# Nr2c2ap (Nuclear receptor 2C2-associated protein) in Rattus norvegicus [A0A8I6AI65]

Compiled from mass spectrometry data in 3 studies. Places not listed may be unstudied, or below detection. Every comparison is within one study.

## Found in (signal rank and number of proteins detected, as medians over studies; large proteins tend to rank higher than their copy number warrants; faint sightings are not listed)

- frontal cortex — rank 2500 of 4800 (1 study)
- INS-1E cells — rank 4700 of 10000 (1 study)
- spinal cord — rank 4200 of 7100 (1 study)

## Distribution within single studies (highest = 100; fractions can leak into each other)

- fractions of INS-1E cells: cytoplasm 100, whole 43

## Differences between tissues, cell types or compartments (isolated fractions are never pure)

- cytoplasm vs total lysate, in Rattus norvegicus INS-1E cells: 1.8x higher (n=3)
- membrane fraction vs total lysate, in Rattus norvegicus INS-1E cells: quantified only in total (n=3)
- nucleus vs total lysate, in Rattus norvegicus INS-1E cells: quantified only in total (n=3)